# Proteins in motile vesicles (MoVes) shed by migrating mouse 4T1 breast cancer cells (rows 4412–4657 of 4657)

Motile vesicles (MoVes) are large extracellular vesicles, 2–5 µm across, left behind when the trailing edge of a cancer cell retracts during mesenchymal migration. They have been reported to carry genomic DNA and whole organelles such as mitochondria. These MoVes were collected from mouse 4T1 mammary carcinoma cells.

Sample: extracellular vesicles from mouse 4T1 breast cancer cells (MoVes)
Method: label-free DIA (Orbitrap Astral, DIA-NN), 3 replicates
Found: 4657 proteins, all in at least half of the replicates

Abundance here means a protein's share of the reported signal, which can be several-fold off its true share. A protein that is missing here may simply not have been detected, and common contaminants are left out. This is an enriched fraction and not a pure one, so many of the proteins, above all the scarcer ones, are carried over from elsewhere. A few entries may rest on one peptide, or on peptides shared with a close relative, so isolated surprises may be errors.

| rank | symbol | protein | abundance (ppm) | detected in |
| --- | --- | --- | --- | --- |
| 4412 | Kdf1 | Keratinocyte differentiation factor 1 | 2.7 | 3/3 |
| 4413 | Trabd | TraB domain-containing protein | 2.7 | 2/3 |
| 4414 | Ubtd2 | Ubiquitin domain-containing protein 2 | 2.7 | 3/3 |
| 4415 | Kif1c | Kinesin-like protein KIF1C | 2.7 | 2/3 |
| 4416 | Dennd10 | DENN domain-containing protein 10 | 2.7 | 3/3 |
| 4417 | Ptpn12 | Tyrosine-protein phosphatase non-receptor type 12 | 2.7 | 2/3 |
| 4418 | Rft1 | Man(5)GlcNAc(2)-PP-dolichol translocation protein RFT1 | 2.7 | 3/3 |
| 4419 | Nckipsd | NCK-interacting protein with SH3 domain | 2.7 | 2/3 |
| 4420 | Actr1b | Beta-centractin | 2.7 | 2/3 |
| 4421 | Cip2a | Protein CIP2A | 2.7 | 2/3 |
| 4422 | Knstrn | Small kinetochore-associated protein | 2.7 | 3/3 |
| 4423 | Srp54 | Signal recognition particle subunit SRP54 | 2.7 | 2/3 |
| 4424 | Mapkap1 | Target of rapamycin complex 2 subunit MAPKAP1 | 2.6 | 3/3 |
| 4425 | B2m | Beta-2-microglobulin | 2.6 | 3/3 |
| 4426 | Sirt2 | NAD-dependent protein deacetylase sirtuin-2 | 2.6 | 2/3 |
| 4427 | Pc | Pyruvate carboxylase, mitochondrial | 2.6 | 2/3 |
| 4428 | Stard4 | StAR-related lipid transfer protein 4 | 2.6 | 2/3 |
| 4429 | Eml3 | Echinoderm microtubule-associated protein-like 3 | 2.6 | 2/3 |
| 4430 | Ppp2r1b | Serine/threonine-protein phosphatase 2A 65 kDa regulatory subunit A beta isoform | 2.6 | 2/3 |
| 4431 | Atg3 | Ubiquitin-like-conjugating enzyme ATG3 | 2.6 | 2/3 |
| 4432 | Dpcd | Protein DPCD | 2.6 | 3/3 |
| 4433 | Rasa4 | Ras GTPase-activating protein 4 | 2.6 | 2/3 |
| 4434 | Ccdc90b | Coiled-coil domain-containing protein 90B, mitochondrial | 2.6 | 2/3 |
| 4435 | Bag1 | BAG family molecular chaperone regulator 1 | 2.6 | 3/3 |
| 4436 | Slc35e1 | Solute carrier family 35 member E1 | 2.6 | 2/3 |
| 4437 | Dera | Deoxyribose-phosphate aldolase | 2.6 | 2/3 |
| 4438 | Inpp5b | Type II inositol 1,4,5-trisphosphate 5-phosphatase | 2.6 | 2/3 |
| 4439 | Tmprss4 | Transmembrane protease serine 4 | 2.6 | 3/3 |
| 4440 | RtcA | RNA 3'-terminal phosphate cyclase | 2.6 | 2/3 |
| 4441 | Spc24 | Kinetochore protein Spc24 | 2.6 | 3/3 |
| 4442 | Akap9 | A-kinase anchor protein 9 | 2.5 | 2/3 |
| 4443 | Hikeshi | Protein Hikeshi | 2.5 | 3/3 |
| 4444 | Abraxas2 | BRISC complex subunit Abraxas 2 | 2.5 | 2/3 |
| 4445 | Mettl15 | 12S rRNA N(4)-cytidine methyltransferase METTL15 | 2.5 | 2/3 |
| 4446 | G3bp2 | Ras GTPase-activating protein-binding protein 2 | 2.5 | 3/3 |
| 4447 | Ptma | Prothymosin alpha | 2.5 | 3/3 |
| 4448 | Cttnbp2nl | CTTNBP2 N-terminal-like protein | 2.5 | 3/3 |
| 4449 | Ppp1r9b | Neurabin-2 | 2.5 | 3/3 |
| 4450 | Nkain1 | Sodium/potassium-transporting ATPase subunit beta-1-interacting protein 1 | 2.5 | 2/3 |
| 4451 | Ndc80 | Kinetochore protein NDC80 homolog | 2.5 | 2/3 |
| 4452 | Ranbp9 | Ran-binding protein 9 | 2.5 | 2/3 |
| 4453 | Mcmbp | Mini-chromosome maintenance complex-binding protein | 2.5 | 3/3 |
| 4454 | Sco2 | Protein SCO2 homolog, mitochondrial | 2.5 | 3/3 |
| 4455 | Dnase2 | Deoxyribonuclease-2-alpha | 2.5 | 2/3 |
| 4456 | Wdr44 | WD repeat-containing protein 44 | 2.5 | 3/3 |
| 4457 | Wdr26 | WD repeat-containing protein 26 | 2.5 | 3/3 |
| 4458 | Man2c1 | Alpha-mannosidase 2C1 | 2.5 | 2/3 |
| 4459 | Sema3c | Semaphorin-3C | 2.5 | 2/3 |
| 4460 | Tradd | Tumor necrosis factor receptor type 1-associated DEATH domain protein | 2.5 | 2/3 |
| 4461 | Ipo13 | Importin-13 | 2.5 | 2/3 |
| 4462 | Chd4 | Chromodomain-helicase-DNA-binding protein 4 | 2.5 | 2/3 |
| 4463 | Smc3 | Structural maintenance of chromosomes protein 3 | 2.4 | 2/3 |
| 4464 | Mvd | Diphosphomevalonate decarboxylase | 2.4 | 2/3 |
| 4465 | Ufl1 | E3 UFM1-protein ligase 1 | 2.4 | 2/3 |
| 4466 | Smpd4 | Sphingomyelin phosphodiesterase 4 | 2.4 | 2/3 |
| 4467 | Kifap3 | Kinesin-associated protein 3 | 2.4 | 2/3 |
| 4468 | Actr10 | Actin-related protein 10 | 2.4 | 2/3 |
| 4469 | Rcc1 | Regulator of chromosome condensation | 2.4 | 2/3 |
| 4470 | Gid4 | Glucose-induced degradation protein 4 homolog | 2.4 | 2/3 |
| 4471 | Epn1 | Epsin-1 | 2.4 | 3/3 |
| 4472 | Gid8 | Glucose-induced degradation protein 8 homolog | 2.4 | 3/3 |
| 4473 | Cd164 | Sialomucin core protein 24 | 2.4 | 2/3 |
| 4474 | Arl13b | ADP-ribosylation factor-like protein 13B | 2.4 | 3/3 |
| 4475 | Luc7l | Putative RNA-binding protein Luc7-like 1 | 2.4 | 2/3 |
| 4476 | Ankrd52 | Serine/threonine-protein phosphatase 6 regulatory ankyrin repeat subunit C | 2.3 | 2/3 |
| 4477 | Ppp1r12c | Protein phosphatase 1 regulatory subunit 12C | 2.3 | 2/3 |
| 4478 | Rad23a | UV excision repair protein RAD23 homolog A | 2.3 | 2/3 |
| 4479 | Rbbp5 | Retinoblastoma-binding protein 5 | 2.3 | 2/3 |
| 4480 | Exosc2 | Exosome complex component RRP4 | 2.3 | 3/3 |
| 4481 | Acss2 | Acetyl-coenzyme A synthetase, cytoplasmic | 2.3 | 3/3 |
| 4482 | Atg5 | Autophagy protein 5 | 2.3 | 3/3 |
| 4483 | Chml | Rab proteins geranylgeranyltransferase component A 2 | 2.3 | 3/3 |
| 4484 | Nup88 | Nuclear pore complex protein Nup88 | 2.3 | 2/3 |
| 4485 | Nubpl | Iron-sulfur cluster transfer protein NUBPL | 2.3 | 2/3 |
| 4486 | Q91Z58 | Uncharacterized protein C6orf132 homolog | 2.3 | 2/3 |
| 4487 | Heatr5b | HEAT repeat-containing protein 5B | 2.3 | 2/3 |
| 4488 | Bud31 | Protein BUD31 homolog | 2.3 | 2/3 |
| 4489 | Gsdme | Gasdermin-E | 2.3 | 3/3 |
| 4490 | Gtf2f2 | General transcription factor IIF subunit 2 | 2.3 | 2/3 |
| 4491 | Jag1 | Protein jagged-1 | 2.3 | 3/3 |
| 4492 | Tmem175 | Endosomal/lysosomal proton channel TMEM175 | 2.2 | 2/3 |
| 4493 | Slc67a1 | Solute carrier family 22 member 18 | 2.2 | 2/3 |
| 4494 | Plekhf2 | Pleckstrin homology domain-containing family F member 2 | 2.2 | 2/3 |
| 4495 | Rad50 | DNA repair protein RAD50 | 2.2 | 2/3 |
| 4496 | Fam98a | Protein FAM98A | 2.2 | 3/3 |
| 4497 | Ntmt1 | N-terminal Xaa-Pro-Lys N-methyltransferase 1 | 2.2 | 3/3 |
| 4498 | Cyth1 | Cytohesin-1 | 2.2 | 3/3 |
| 4499 | Dapk3 | Death-associated protein kinase 3 | 2.2 | 2/3 |
| 4500 | Pabpn1 | Polyadenylate-binding protein 2 | 2.2 | 2/3 |
| 4501 | Lyar | Cell growth-regulating nucleolar protein | 2.2 | 2/3 |
| 4502 | Maged1 | Melanoma-associated antigen D1 | 2.2 | 2/3 |
| 4503 | Nuf2 | Kinetochore protein Nuf2 | 2.2 | 3/3 |
| 4504 | Dctn6 | Dynactin subunit 6 | 2.2 | 2/3 |
| 4505 | Q8C708 | Transmembrane protein C16orf54 homolog | 2.2 | 2/3 |
| 4506 | Dhdds | Dehydrodolichyl diphosphate synthase complex subunit Dhdds | 2.2 | 2/3 |
| 4507 | Xpo4 | Exportin-4 | 2.2 | 3/3 |
| 4508 | Acin1 | Apoptotic chromatin condensation inducer in the nucleus | 2.2 | 2/3 |
| 4509 | Ddx18 | ATP-dependent RNA helicase DDX18 | 2.1 | 2/3 |
| 4510 | Smarce1 | SWI/SNF-related matrix-associated actin-dependent regulator of chromatin subfamily E member 1 | 2.1 | 2/3 |
| 4511 | Ntan1 | Protein N-terminal asparagine amidohydrolase | 2.1 | 2/3 |
| 4512 | Depdc1b | DEP domain-containing protein 1B | 2.1 | 2/3 |
| 4513 | Cnot9 | CCR4-NOT transcription complex subunit 9 | 2.1 | 2/3 |
| 4514 | Adgra3 | Adhesion G protein-coupled receptor A3 | 2.1 | 2/3 |
| 4515 | Bysl | Bystin | 2.1 | 2/3 |
| 4516 | Psmd10 | 26S proteasome non-ATPase regulatory subunit 10 | 2.1 | 2/3 |
| 4517 | Ago1 | Protein argonaute-1 | 2.1 | 2/3 |
| 4518 | Vps53 | Vacuolar protein sorting-associated protein 53 homolog | 2.1 | 2/3 |
| 4519 | Cpsf3 | Cleavage and polyadenylation specificity factor subunit 3 | 2 | 2/3 |
| 4520 | Slc43a2 | Large neutral amino acids transporter small subunit 4 | 2 | 3/3 |
| 4521 | Higd2a | HIG1 domain family member 2A | 2 | 2/3 |
| 4522 | Pklr | Pyruvate kinase PKLR | 2 | 2/3 |
| 4523 | Tnfaip1 | BTB/POZ domain-containing adapter for CUL3-mediated RhoA degradation protein 2 | 2 | 2/3 |
| 4524 | Pitpnc1 | Cytoplasmic phosphatidylinositol transfer protein 1 | 2 | 2/3 |
| 4525 | Nectin4 | Nectin-4 | 2 | 3/3 |
| 4526 | Hmmr | Hyaluronan mediated motility receptor | 2 | 2/3 |
| 4527 | Dusp12 | Dual specificity protein phosphatase 12 | 2 | 2/3 |
| 4528 | Dcun1d3 | DCN1-like protein 3 | 2 | 2/3 |
| 4529 | Mfsd3 | Major facilitator superfamily domain-containing protein 3 | 2 | 3/3 |
| 4530 | Prps2 | Ribose-phosphate pyrophosphokinase 2 | 2 | 2/3 |
| 4531 | Ccdc124 | Coiled-coil domain-containing protein 124 | 2 | 2/3 |
| 4532 | Chkb | Choline/ethanolamine kinase | 2 | 2/3 |
| 4533 | Dennd1b | DENN domain-containing protein 1B | 2 | 2/3 |
| 4534 | Ttpal | Alpha-tocopherol transfer protein-like | 2 | 2/3 |
| 4535 | Eif2b4 | Translation initiation factor eIF2B subunit delta | 2 | 2/3 |
| 4536 | Prune1 | Exopolyphosphatase PRUNE1 | 2 | 2/3 |
| 4537 | Syt8 | Synaptotagmin-8 | 1.9 | 2/3 |
| 4538 | Thsd4 | Thrombospondin type-1 domain-containing protein 4 | 1.9 | 3/3 |
| 4539 | Phip | PH-interacting protein | 1.9 | 2/3 |
| 4540 | Atf6 | Cyclic AMP-dependent transcription factor ATF-6 alpha | 1.9 | 2/3 |
| 4541 | Rabep2 | Rab GTPase-binding effector protein 2 | 1.9 | 2/3 |
| 4542 | Impdh1 | Inosine-5'-monophosphate dehydrogenase 1 | 1.9 | 2/3 |
| 4543 | Fndc3b | Fibronectin type III domain-containing protein 3B | 1.9 | 2/3 |
| 4544 | Urah | 5-hydroxyisourate hydrolase | 1.9 | 2/3 |
| 4545 | Cks1b | Cyclin-dependent kinases regulatory subunit 1 | 1.9 | 2/3 |
| 4546 | Tafazzin | Tafazzin | 1.9 | 2/3 |
| 4547 | Aldh1l1 | Cytosolic 10-formyltetrahydrofolate dehydrogenase | 1.9 | 2/3 |
| 4548 | Nme7 | Nucleoside diphosphate kinase homolog 7 | 1.9 | 3/3 |
| 4549 | Dtnb | Dystrobrevin beta | 1.9 | 2/3 |
| 4550 | Wwc2 | Protein WWC2 | 1.8 | 2/3 |
| 4551 | Ccdc85c | Coiled-coil domain-containing protein 85C | 1.8 | 2/3 |
| 4552 | Cep97 | Centrosomal protein of 97 kDa | 1.8 | 2/3 |
| 4553 | Phlda3 | Pleckstrin homology-like domain family A member 3 | 1.8 | 3/3 |
| 4554 | Aurka | Aurora kinase A | 1.8 | 2/3 |
| 4555 | Fez2 | Fasciculation and elongation protein zeta-2 | 1.8 | 2/3 |
| 4556 | Hpf1 | Histone PARylation factor 1 | 1.8 | 2/3 |
| 4557 | Nup133 | Nuclear pore complex protein Nup133 | 1.8 | 2/3 |
| 4558 | Fastk | Fas-activated serine/threonine kinase | 1.8 | 3/3 |
| 4559 | Nono | Non-POU domain-containing octamer-binding protein | 1.8 | 3/3 |
| 4560 | Nes | Nestin | 1.8 | 2/3 |
| 4561 | Hdac6 | Protein deacetylase HDAC6 | 1.8 | 2/3 |
| 4562 | Thumpd1 | THUMP domain-containing protein 1 | 1.8 | 3/3 |
| 4563 | Commd7 | COMM domain-containing protein 7 | 1.8 | 2/3 |
| 4564 | Arrdc3 | Arrestin domain-containing protein 3 | 1.8 | 2/3 |
| 4565 | Phldb2 | Pleckstrin homology-like domain family B member 2 | 1.7 | 2/3 |
| 4566 | Rpp30 | Ribonuclease P protein subunit p30 | 1.7 | 2/3 |
| 4567 | Dek | Protein DEK | 1.7 | 2/3 |
| 4568 | Kctd9 | BTB/POZ domain-containing protein KCTD9 | 1.7 | 2/3 |
| 4569 | Ankrd40 | Ankyrin repeat domain-containing protein 40 | 1.7 | 2/3 |
| 4570 | Parp10 | Protein mono-ADP-ribosyltransferase PARP10 | 1.7 | 2/3 |
| 4571 | Smim8 | Small integral membrane protein 8 | 1.7 | 2/3 |
| 4572 | Ociad2 | OCIA domain-containing protein 2 | 1.7 | 2/3 |
| 4573 | Ddx10 | Probable ATP-dependent RNA helicase DDX10 | 1.7 | 2/3 |
| 4574 | Ppef2 | Serine/threonine-protein phosphatase with EF-hands 2 | 1.7 | 2/3 |
| 4575 | Uprt | Uracil phosphoribosyltransferase homolog | 1.7 | 2/3 |
| 4576 | Fads3 | Fatty acid desaturase 3 | 1.7 | 2/3 |
| 4577 | Reep6 | Receptor expression-enhancing protein 6 | 1.7 | 2/3 |
| 4578 | Heg1 | Protein HEG homolog 1 | 1.7 | 3/3 |
| 4579 | Commd1 | COMM domain-containing protein 1 | 1.7 | 3/3 |
| 4580 | Ctbp1 | C-terminal-binding protein 1 | 1.7 | 2/3 |
| 4581 | Khsrp | Far upstream element-binding protein 2 | 1.6 | 2/3 |
| 4582 | Trappc9 | Trafficking protein particle complex subunit 9 | 1.6 | 2/3 |
| 4583 | Armc8 | Armadillo repeat-containing protein 8 | 1.6 | 2/3 |
| 4584 | Dnajc25 | DnaJ homolog subfamily C member 25 | 1.6 | 2/3 |
| 4585 | Slc22a4 | Solute carrier family 22 member 4 | 1.6 | 2/3 |
| 4586 | Lypla2 | Acyl-protein thioesterase 2 | 1.6 | 2/3 |
| 4587 | Tbc1d1 | TBC1 domain family member 1 | 1.6 | 2/3 |
| 4588 | Papss1 | Bifunctional 3'-phosphoadenosine 5'-phosphosulfate synthase 1 | 1.6 | 2/3 |
| 4589 | Crip1 | Cysteine-rich protein 1 | 1.6 | 2/3 |
| 4590 | Nop58 | Nucleolar protein 58 | 1.6 | 2/3 |
| 4591 | Gbf1 | Golgi-specific brefeldin A-resistance guanine nucleotide exchange factor 1 | 1.6 | 2/3 |
| 4592 | Tbc1d20 | TBC1 domain family member 20 | 1.6 | 2/3 |
| 4593 | Armc10 | Armadillo repeat-containing protein 10 | 1.6 | 2/3 |
| 4594 | Tnfaip8l1 | Tumor necrosis factor alpha-induced protein 8-like protein 1 | 1.6 | 2/3 |
| 4595 | Rpa3 | Replication protein A 14 kDa subunit | 1.5 | 2/3 |
| 4596 | Dcbld1 | Discoidin, CUB and LCCL domain-containing protein 1 | 1.5 | 2/3 |
| 4597 | Smim12 | Small integral membrane protein 12 | 1.5 | 2/3 |
| 4598 | Adck1 | AarF domain-containing protein kinase 1 | 1.5 | 2/3 |
| 4599 | Atxn2 | Ataxin-2 | 1.5 | 2/3 |
| 4600 | Epb41l4b | Band 4.1-like protein 4B | 1.5 | 2/3 |
| 4601 | Ggt1 | Glutathione hydrolase 1 proenzyme | 1.4 | 2/3 |
| 4602 | Ablim1 | Actin-binding LIM protein 1 | 1.4 | 2/3 |
| 4603 | Akt3 | RAC-gamma serine/threonine-protein kinase | 1.4 | 3/3 |
| 4604 | C2cd5 | C2 domain-containing protein 5 | 1.4 | 3/3 |
| 4605 | Ube2t | Ubiquitin-conjugating enzyme E2 T | 1.4 | 2/3 |
| 4606 | Arfgef2 | Brefeldin A-inhibited guanine nucleotide-exchange protein 2 | 1.4 | 2/3 |
| 4607 | Phax | Phosphorylated adapter RNA export protein | 1.4 | 2/3 |
| 4608 | Jmjd6 | Bifunctional arginine demethylase and lysyl-hydroxylase JMJD6 | 1.4 | 2/3 |
| 4609 | Rab22a | Ras-related protein Rab-22A | 1.4 | 2/3 |
| 4610 | Ppp1r21 | Protein phosphatase 1 regulatory subunit 21 | 1.3 | 2/3 |
| 4611 | Csgalnact1 | Chondroitin sulfate N-acetylgalactosaminyltransferase 1 | 1.3 | 2/3 |
| 4612 | Tubal3 | Tubulin alpha chain-like 3 | 1.3 | 2/3 |
| 4613 | Cnot11 | CCR4-NOT transcription complex subunit 11 | 1.3 | 2/3 |
| 4614 | Sart3 | Spliceosome associated factor 3, U4/U6 recycling protein | 1.3 | 2/3 |
| 4615 | Ica1 | Islet cell autoantigen 1 | 1.3 | 2/3 |
| 4616 | Tdrd7 | Tudor domain-containing protein 7 | 1.3 | 2/3 |
| 4617 | Bloc1s2 | Biogenesis of lysosome-related organelles complex 1 subunit 2 | 1.3 | 2/3 |
| 4618 | Plekho2 | Pleckstrin homology domain-containing family O member 2 | 1.3 | 2/3 |
| 4619 | Srsf6 | Serine/arginine-rich splicing factor 6 | 1.3 | 2/3 |
| 4620 | Eif2d | Eukaryotic translation initiation factor 2D | 1.2 | 2/3 |
| 4621 | Srsf5 | Serine/arginine-rich splicing factor 5 | 1.2 | 2/3 |
| 4622 | Ube2j1 | Ubiquitin-conjugating enzyme E2 J1 | 1.2 | 2/3 |
| 4623 | Anp32e | Acidic leucine-rich nuclear phosphoprotein 32 family member E | 1.2 | 2/3 |
| 4624 | Smg7 | Nonsense-mediated mRNA decay factor SMG7 | 1.2 | 2/3 |
| 4625 | Commd5 | COMM domain-containing protein 5 | 1.2 | 2/3 |
| 4626 | Sar1a | Small COPII coat GTPase SAR1A | 1.2 | 2/3 |
| 4627 | Tut7 | Terminal uridylyltransferase 7 | 1.1 | 2/3 |
| 4628 | Babam1 | BRISC and BRCA1-A complex member 1 | 1.1 | 2/3 |
| 4629 | Mpo | Myeloperoxidase | 1.1 | 2/3 |
| 4630 | Rab11fip5 | Rab11 family-interacting protein 5 | 1.1 | 2/3 |
| 4631 | Fam210b | Protein FAM210B, mitochondrial | 1.1 | 2/3 |
| 4632 | Parn | Poly(A)-specific ribonuclease PARN | 1.1 | 2/3 |
| 4633 | Fmc1 | Protein FMC1 homolog | 1.1 | 2/3 |
| 4634 | Ddi2 | Protein DDI1 homolog 2 | 1.1 | 2/3 |
| 4635 | Tnfaip8 | Tumor necrosis factor alpha-induced protein 8 | 1.1 | 2/3 |
| 4636 | Calhm2 | Calcium homeostasis modulator protein 2 | 1 | 2/3 |
| 4637 | Bcl2 | Apoptosis regulator Bcl-2 | 1 | 2/3 |
| 4638 | Gatd1 | Glutamine amidotransferase-like class 1 domain-containing protein 1 | 1 | 2/3 |
| 4639 | Tbc1d9b | TBC1 domain family member 9B | 0.99 | 2/3 |
| 4640 | Diaph2 | Protein diaphanous homolog 2 | 0.95 | 2/3 |
| 4641 | Nmd3 | 60S ribosomal export protein NMD3 | 0.95 | 2/3 |
| 4642 | Tgoln1 | Trans-Golgi network integral membrane protein 1 | 0.94 | 2/3 |
| 4643 | Armc1 | Armadillo repeat-containing protein 1 | 0.93 | 2/3 |
| 4644 | Slc25a39 | Mitochondrial glutathione transporter SLC25A39 | 0.91 | 2/3 |
| 4645 | Psen2 | Presenilin-2 | 0.9 | 2/3 |
| 4646 | Stk4 | Serine/threonine-protein kinase 4 | 0.89 | 2/3 |
| 4647 | Slc25a35 | Solute carrier family 25 member 35 | 0.87 | 2/3 |
| 4648 | Osbpl2 | Oxysterol-binding protein-related protein 2 | 0.86 | 2/3 |
| 4649 | Fbf1 | Fas-binding factor 1 | 0.85 | 2/3 |
| 4650 | Cnnm2 | Metal transporter CNNM2 | 0.8 | 3/3 |
| 4651 | Orc3 | Origin recognition complex subunit 3 | 0.8 | 2/3 |
| 4652 | Wipi1 | WD repeat domain phosphoinositide-interacting protein 1 | 0.68 | 2/3 |
| 4653 | Epb41l4a | Band 4.1-like protein 4A | 0.58 | 2/3 |
| 4654 | Supt5h | Transcription elongation factor SPT5 | 0.56 | 2/3 |
| 4655 | Ints7 | Integrator complex subunit 7 | 0.52 | 2/3 |
| 4656 | Smad2 | Mothers against decapentaplegic homolog 2 | 0.47 | 2/3 |
| 4657 | Ift140 | Intraflagellar transport protein 140 homolog | 0.3 | 2/3 |